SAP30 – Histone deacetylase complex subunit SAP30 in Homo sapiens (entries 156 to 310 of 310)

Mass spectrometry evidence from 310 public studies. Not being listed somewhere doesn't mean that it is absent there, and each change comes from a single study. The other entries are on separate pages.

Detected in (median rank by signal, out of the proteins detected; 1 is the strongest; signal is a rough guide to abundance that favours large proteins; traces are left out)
* EOL-1 cells  no. 4000 of 5900 (1 study)
* KG-1a cells  no. 4000 of 6000 (1 study)
* HaCaT cells (Homo sapiens with Human alphaherpesvirus 1)  no. 4200 of 6600 (1 study)
* articular chondrocytes  no. 4500 of 7200 (1 study)
* pancreatic cancer cells  no. 4100 of 6300 (1 study)
* MIA PaCa-2 cells  no. 4100 of 6100 (3 studies, 3000 to 5400)
* NALM-6 cells  no. 4700 of 8100 (1 study)
* SKM-1 cells  no. 4100 of 6000 (1 study)
* HFFF2 cells  no. 4300 of 6700 (1 study)
* SIG-M5 cells  no. 4000 of 5800 (1 study)
* iPSC-derived neural cells  no. 4800 of 8300 (1 study)
* iPSC-derived macrophages  no. 5000 of 9100 (1 study)
* HFFF-TERT fibroblasts (Homo sapiens with Human betaherpesvirus 5)  no. 4200 of 6200 (1 study)
* HepG2 cells  no. 4800 of 8200 (5 studies, 4500 to 5600)
* GP2d cells  no. 4200 of 6200 (1 study)
* MM6 cells  no. 4100 of 5900 (1 study)
* PEO1 cells  no. 4200 of 6300 (1 study)
* iPSC-derived cardiac cells  no. 4400 of 6800 (1 study)
* iPSC-derived astrocytes (Homo sapiens with JC polyomavirus)  no. 4600 of 7600 (1 study)
* AML cells  no. 4300 of 6600 (1 study)
* HUVEC  no. 4100 of 6000 (1 study)
* fibroblasts (Homo sapiens with human cytomegalovirus)  no. 4300 of 6600 (1 study)
* enteroids  no. 4300 of 6300 (1 study)
* SW480 cells  no. 4800 of 7900 (3 studies, 3400 to 5000)
* leukemic stem/progenitor cells  no. 4800 of 7800 (1 study)
* bone marrow mesenchymal stem cells  no. 4600 of 7100 (1 study)
* foreskin fibroblasts  no. 4700 of 7200 (1 study)
* MEG-01 cells  no. 4700 of 7400 (1 study)
* cultured cancer cells  no. 5000 of 8300 (1 study)
* U1 cells (Homo sapiens with Human immunodeficiency virus 1)  no. 4400 of 6400 (1 study)
* MEL202 R625G-DEG cells  no. 5000 of 7900 (1 study)
* glioma stem cells  no. 5100 of 8500 (2 studies, 4500 to 5800)
* SU.86.86 cells  no. 5000 of 7900 (1 study)
* mobilized peripheral blood CD34+ cells  no. 5100 of 8300 (1 study)
* Calu-3 cells (Homo sapiens with Severe acute respiratory syndrome coronavirus 2)  no. 4800 of 7400 (1 study)
* Ewing sarcoma cells  no. 4800 of 7300 (1 study)
* GSC456 glioblastoma stem cells  no. 4700 of 7000 (1 study)
* OCI-Ly1 cells  no. 5000 of 7900 (1 study)
* HMy2.C1R cells  no. 5000 of 7700 (1 study)
* SK-MEL-28 cells  no. 5900 of 11000 (1 study)
* HaCaT cells  no. 5000 of 7500 (2 studies, 4200 to 5700)
* BLM cells  no. 5000 of 7700 (1 study)
* fibroblasts (Homo sapiens with Murine respirovirus)  no. 4900 of 7300 (1 study)
* microglia  no. 4900 of 7200 (1 study)
* VCaP cells  no. 4900 of 7100 (1 study)
* osteoblasts  no. 4900 of 7100 (1 study)
* HFFF-TERT fibroblasts (Homo sapiens with human cytomegalovirus)  no. 5000 of 7300 (1 study)
* NCI-H2030 cells  no. 5200 of 7900 (1 study)
* LS180 cells  no. 6100 of 11000 (1 study)
* melanoma cells  no. 5100 of 7400 (1 study)
* D283 Med cells  no. 5900 of 9600 (1 study)
* 1321N1 cells  no. 6300 of 11000 (1 study)
* Huh7 cells  no. 5500 of 8200 (5 studies, 3100 to 6400)
* head and neck squamous cell carcinoma tumor  no. 5800 of 9200 (1 study)
* prostate cancer cells  no. 6000 of 9600 (1 study)
* MDA-MB-468 cells  no. 6400 of 11000 (1 study)
* T-REx-293 cells  no. 6300 of 8900 (1 study)

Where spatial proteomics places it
* nucleus  U2OS cells, NCI-H1975 cells, NCI-H727 cells, HEK293 cells, iNeurons

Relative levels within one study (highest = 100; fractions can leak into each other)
* haematopoietic and lymphoid cancer cell lines 100, bone cancer cell lines 81, autonomic ganglia cancer cell lines 68, esophagus cancer cell lines 61, down to pleura cancer cell lines 21
* HCC1569 cells 100, MCF7 cells 92, HCC1187 cells 78, HCC70 cells 78, down to HCC1937 cells 51
* embryoid bodies 100, induced pluripotent stem cells 75, foreskin fibroblasts 43
* embryoid bodies 100, embryonic stem cells 86, foreskin fibroblasts 40
* embryonic stem cells 100, embryoid bodies 71, foreskin fibroblasts 39
* RS4;11 cells 100, PL-21 cells 80, HEL92.1.7 cells 75, U-937 cells 70, down to SET-2 cells 36
* KYSE-270 cells 100, COR-L24 cells 90, SU.86.86 cells 49, TT cells 20
* induced pluripotent stem cells 100, HUVEC 21, iPSC-derived endothelial cells 14
* NCI-H1975 cells 100, Jurkat cells 99, K562 cells 99, SK-MEL-2 cells 91, down to NCI-H2030 cells 50
* fractions of neural stem cells: nucleus 100, whole 51, cytosol 46

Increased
* 22Rv1 prostate cancer cells vs benign RWPE-1 cells, both in MEM, in human 22Rv1 prostate cancer cells vs human RWPE-1 benign prostate epithelial cells: 2.3-fold (n=3)
* HIV-1 and SARS-CoV-2 co-infection vs mock, in primary human brain astrocytes cultured from healthy cortical tissue: 1.5-fold (n=3)
* EBV infection (4 days) vs uninfected, in primary B cells isolated from human peripheral blood and cultured: 1.6-fold (n=3)
* EBV infection (7 days) vs uninfected, in primary B cells isolated from human peripheral blood and cultured: 1.8-fold (n=3)
* EBV infection (14 days) vs uninfected, in primary B cells isolated from human peripheral blood and cultured: 1.8-fold (n=3)
* EBV infection (28 days) vs uninfected, in primary B cells isolated from human peripheral blood and cultured: 1.5-fold (n=3)
* embryoid bodies vs iPSCs, in embryoid bodies differentiated from human hi12 iPSCs vs human hi12 induced pluripotent stem cells: 1.3-fold (n=3)
* heat shock vs control, in crude chromatin fraction of human HEK293 cells: 3.2-fold (n=3)
* heat shock followed by recovery vs control, in crude chromatin fraction of human HEK293 cells: 2.6-fold (n=3)
* MG132 (from 2 h after infection) vs no MG132, in vaccinia virus infection at 12 h, in human HFFF-TERT fibroblasts: 1.3-fold (n=3)
* iPSC 201B7 vs parental dermal fibroblasts, in human induced pluripotent stem cells 201B7 vs human dermal fibroblasts HDF1388 in culture: 9.4-fold (n=3)
* day 1 vs day 0 of doxycycline-induced NGN3 differentiation, in human NGN3-inducible iPSC-derived neurons (NGN3m line) differentiated in culture: quantified only in Day 1 (n=3)
* chronic BRAF-inhibitor resistant vs parental, both DMSO-treated, in human K029A melanoma cells: 1.9-fold (n=3)
* large cell neuroendocrine carcinoma vs adenocarcinoma, in early-stage non-small cell lung cancer tumours: 1.3-fold (n=10)
* 500 nM brequinar (7 days) vs DMSO, in human PaTu-8902 pancreatic cancer cells: 1.3-fold (n=3)
* 5 uM brequinar (7 days) vs DMSO, in human PaTu-8902 pancreatic cancer cells: 1.6-fold (n=3)
* ZNF217 knockout vs wild type, in human RC-K8 lymphoma cell clones: 2-fold (n=4)
* IFN-γ (24 h) vs untreated control at 24 h, in human U-2 OS osteosarcoma cells: 3.6-fold (n=3)

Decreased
* riboflavin-deficient vs 1 µM riboflavin medium, 144 h, in human A375 melanoma cells: 1.6-fold (n=5)
* LPS (24 h) vs untreated, in differentiated polarized monolayers of human ARPE-19 cells: 1.4-fold (n=3)
* osteogenic induction for 14 days vs growth medium (day 0), mock control cells, in human ASC/TERT1 adipose-derived mesenchymal stem cells carrying an empty vector: 4-fold (n=3)
* day 70 vs day 0 of differentiation, in human cerebral organoids derived from stem cells: 1.4-fold (n=4)
* day 120 vs day 0 of differentiation, in human cerebral organoids derived from stem cells: 1.4-fold (n=4)
* embryoid body differentiation vs undifferentiated stem cells, in embryoid bodies differentiated from human HS980 embryonic stem cells vs human HS980 embryonic stem cells: 1.4-fold (n=3)
* 5 µM FRB44 vs untreated, in patient-derived GNS166 glioma stem cells cultured as adherent neural stem cell cultures: 1.7-fold (n=4)
* 5 µM FRB56 vs untreated, in patient-derived GNS166 glioma stem cells cultured as adherent neural stem cell cultures: 1.6-fold (n=4)
* gefitinib-resistant HCC827/GR vs parental HCC827, in human HCC827 lung adenocarcinoma cells: 1.6-fold (n=3)
* chronic heat stress 39 °C for 4 days vs 37 °C, Hsp90β knockout, in human HEK293T cells: 1.6-fold (n=3)
* FBXO31 D334N vs wild-type FBXO31, both induced with Shield-1 for 12 h, in FBXO31-knockout human HEK293T cells carrying Shield-1-inducible DD-FLAG-FBXO31: 1.4-fold (n=3)
* PHD2 and GSTP1 double knockout vs control, in human HT29 colorectal cancer cells: 1.5-fold (n=3)
* replicative senescent vs proliferative, both ATP-supplemented, in NP-40-insoluble fraction of human IMR90 lung fibroblasts: 1.7-fold (n=4)
* Inflachromene (5 days) vs untreated, in proliferative early-passage human IMR90 lung fibroblasts: 1.7-fold (n=3)
* serum starvation (0.01% FBS, 1 day) vs complete medium, in proliferative early-passage human IMR90 lung fibroblasts: 1.8-fold (n=3)
* induced hepatocytes vs iPSCs, both control, in induced hepatocytes differentiated from human iPSCs in culture vs human induced pluripotent stem cells: quantified only in iPSC control (n=5)
* Ngn2-induced neurons (18 days) vs hiPSCs, in human hiPSC-derived Ngn2-induced neurons vs human hiPSCs: 200-fold (n=2)
* day 7 of neuronal induction vs undifferentiated iPSCs, in human iPSC-derived cells carrying doxycycline-inducible NGN2, cultured feeder-free: 2.8-fold (n=3)
* day 14 of neuronal induction vs undifferentiated iPSCs, in human iPSC-derived cells carrying doxycycline-inducible NGN2, cultured feeder-free: 2.1-fold (n=3)
* iPSC-derived endothelial cells (day 21) vs undifferentiated iPSCs, in human iPSC-derived endothelial cells vs human induced pluripotent stem cells: 6.8-fold (n=3)
* day 17 of differentiation vs day 0, in human induced pluripotent stem cells differentiated into keratinocytes in culture: 2.9-fold (n=5)
* day 10 of neuronal differentiation vs undifferentiated iPSCs, in human KOLF2.1J iPSCs differentiated into neurons in culture: 2.4-fold (n=5)
* day 14 of neuronal differentiation vs undifferentiated iPSCs, in human KOLF2.1J iPSCs differentiated into neurons in culture: 3.7-fold (n=5)
* day 21 of neuronal differentiation vs undifferentiated iPSCs, in human KOLF2.1J iPSCs differentiated into neurons in culture: 4.6-fold (n=5)
* day 28 of neuronal differentiation vs undifferentiated iPSCs, in human KOLF2.1J iPSCs differentiated into neurons in culture: 5.2-fold (n=5)
* day 13 of differentiation vs day 0 iPSCs, in human Ff-I01 iPSCs differentiated into hepatocyte-like cells in 2D culture: 2.2-fold (n=3)
* day 17 of differentiation vs day 0 iPSCs, in human Ff-I01 iPSCs differentiated into hepatocyte-like cells in 2D culture: 3.9-fold (n=2)
* day 21 of differentiation vs day 0 iPSCs, in human Ff-I01 iPSCs differentiated into hepatocyte-like cells in 2D culture: 4.5-fold (n=3)
* CTL019 CAR-T cells (3 days) vs no CAR-T cells, non-targeting control, in human JeKo-1 mantle cell lymphoma cells with CRISPR activation: 2-fold (n=3)
* heat shock (0 h recovery) vs mock shock, in NP-40-soluble proteins of human K562 cells: 1.4-fold (n=3)
* heat shock (1 h recovery) vs mock shock, in NP-40-soluble proteins of human K562 cells: 1.4-fold (n=3)
* MALAT1 knockdown vs negative control, in human LM3 hepatocellular carcinoma cells: quantified only in control (n=3)
* STARD7 shRNA knockdown vs control shRNA, in human MCF7 breast cancer cells: 2.2-fold (n=3)
* palbociclib (7 days) vs DMSO, in serum-containing medium, in human MDA-MB-231 breast cancer cells: 2.2-fold (n=2)
* palbociclib (7 days) vs DMSO, serum-free medium for the last 24 h, in human MDA-MB-231 breast cancer cells: 2.1-fold (n=3)
* day 59 duct-like organoids vs day 13 pancreatic progenitors, in pancreatic cells differentiated in vitro from human embryonic stem cell line HUES8: 1.8-fold (n=3)
* day 3 vs day 0 of neuronal induction, 2D culture, in human ReNcell neural stem cells differentiated into neurons: 1.5-fold (n=2)
* day 8 vs day 0 of neuronal induction, 2D culture, in human ReNcell neural stem cells differentiated into neurons: 1.8-fold (n=2)
* day 18 vs day 0 of neuronal induction, 2D culture, in human ReNcell neural stem cells differentiated into neurons: 2.3-fold (n=2)
* day 3 vs day 0 of neuronal induction, 3D culture, in human ReNcell neural stem cells differentiated into neurons: 1.5-fold (n=2)
* 10 µM TBBPA vs DMSO (4 days), in in vitro differentiated human SGBS adipocytes: quantified only in DMSO 4 days (n=4)
* 10 µM TBBPS vs DMSO (4 days), in in vitro differentiated human SGBS adipocytes: quantified only in DMSO 4 days (n=4)
* heterozygous USP7 knockout vs wild type, differentiated, in human SH-SY5Y neuroblastoma cells: 2.4-fold (n=3)
* differentiation for 10 days vs undifferentiated, wild type, in human SH-SY5Y neuroblastoma cells: 1.6-fold (n=3)
* etoposide-resistant WERI-ETOR vs parental WERI-RB1, in human WERI-RB1 retinoblastoma cells: 2.5-fold (n=5)
* aging vs control, in human WI-38 fibroblast cells: 2.5-fold

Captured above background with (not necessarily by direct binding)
* HDAC1-FLAG pull-down vs control pull-down, in anti-FLAG pull-downs from human HAP1 cells: quantified only in HDAC1-FLAG (n=3)
* SH-SZT2 pull-down (starved) vs SH-GFP pull-down, in anti-Strep pull-downs from human HEK293 Flp-In T-REx cells inducibly expressing SH-tagged bait: 44-fold (n=6)
* K57A-Rlig1 pull-down vs bead control, menadione-treated cells, in pull-downs with recombinant K57A-Rlig1 from lysates of human HEK293 Rlig1-knockout cells vs pull-downs with beads alone from lysates of human HEK293 Rlig1-knockout cells: 3.6-fold (n=3)
* Halo-SAP25 1-200 pull-down vs Halo alone, in Halo-tag affinity purifications from transiently transfected human 293T cells: quantified only in SAP25 1-200 (n=2)
* Halo-SAP25 del110-119 pull-down vs Halo alone, in Halo-tag affinity purifications from transiently transfected human 293T cells: quantified only in SAP25 del110-119 (n=3)
* Halo-SAP25 del21-40 pull-down vs Halo alone, in Halo-tag affinity purifications from transiently transfected human 293T cells: quantified only in SAP25 del21-40 (n=3)
* CXXC1 pull-down vs IgG control, in anti-IgG, anti-CXXC1 and anti-SETD1 immunoprecipitations from human multiple myeloma cells: quantified only in CXXC1 IP (n=4)
* Flag-Tet2CD pull-down vs empty vector pull-down, in anti-FLAG pull-downs from human SW480 colon cancer cells: quantified only in SW480 Tet2CD (n=3, technical repeats)
* Flag-Tet2CD pull-down vs empty vector pull-down, in anti-FLAG pull-downs from human SW620 colon cancer cells: quantified only in SW620 Tet2CD (n=3, technical repeats)

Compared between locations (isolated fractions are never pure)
* nucleus vs cytosol, resting cells, in Homo sapiens CD4+ T cells: 7.5-fold higher (n=3)
* fibroblasts vs iPSCs, in Homo sapiens: 1.7-fold lower (n=3)
* foreskin fibroblasts vs H9 embryonic stem cells, in Homo sapiens: 2.1-fold lower (n=3)
* foreskin fibroblasts vs HS980 embryonic stem cells, in Homo sapiens: 2.5-fold lower (n=3)
* nuclear fraction vs cytoplasmic fraction, in Homo sapiens HEK293F cells: 7.1-fold higher (n=4)
* HUVECs vs iPSCs, in Homo sapiens: 4.8-fold lower (n=3)
* nucleus vs whole cell input, in human neural stem cells: 1.7-fold higher (n=4)
* nucleus vs cytosol, in human neural stem cells: 1.8-fold higher (n=4)
* hSYN1::dTomato+ neurons vs SOX2::EGFP+ progenitors at day 60, in Homo sapiens: 1.4-fold lower (n=3)
* hSYN1::dTomato+ neurons vs SOX2::EGFP+ progenitors at day 90, in Homo sapiens: 1.4-fold lower (n=3)
* hSYN1::dTomato+ neurons vs SOX2::EGFP+ progenitors at day 120, in Homo sapiens: 1.5-fold lower (n=3)

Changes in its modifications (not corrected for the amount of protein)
* K91 acetylation (O75446): MS-275 (3 µM, 24 h) vs untreated, in human HAP1 cells: 2.3-fold higher (n=3)
* S131 phosphorylation (O75446): okadaic acid vs untreated, in human retinal pigment epithelial cells: 1.3-fold lower (n=3)
* S138 phosphorylation (O75446): MRTX1257 (24 h) vs DMSO, in human NCI-H358 lung cancer cells: 1.4-fold lower (n=4)